cAMP responsive element modulator (CREM), Sus scrofa

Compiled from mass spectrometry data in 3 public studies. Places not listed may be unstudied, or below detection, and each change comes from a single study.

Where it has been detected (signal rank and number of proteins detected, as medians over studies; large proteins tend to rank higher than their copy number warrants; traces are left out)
- peripheral blood mononuclear cells	rank 1400 of 2800 (1 study)
- granulosa cells	rank 2000 of 3100 (1 study)
- jejunum	rank 2200 of 3500 (1 study)
- distal colon	rank 2100 of 3200 (1 study)

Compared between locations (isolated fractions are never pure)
- jejunum vs proximal colon [gastrointestinal mucus of adult pig]: 1.5-fold lower (n=3)